## SCO6292 Putative dihydropicolinate synthase, Streptomyces coelicolor

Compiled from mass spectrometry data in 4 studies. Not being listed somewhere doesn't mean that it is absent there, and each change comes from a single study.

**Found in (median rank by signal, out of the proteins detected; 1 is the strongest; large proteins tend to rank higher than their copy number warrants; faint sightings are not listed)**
cultured cells [no. 600 of 1900 (2 studies, 22 to 1200)]

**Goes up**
65 h vs 33 h after inoculation (after vs before phosphate depletion), in mycelium of Streptomyces coelicolor M1152 from batch fermentations: quantified only in M1152 65 h (n=3)
strain 9H1B vs wild type, in Streptomyces coelicolor colonies grown on SFM agar: 1.5-fold (n=3)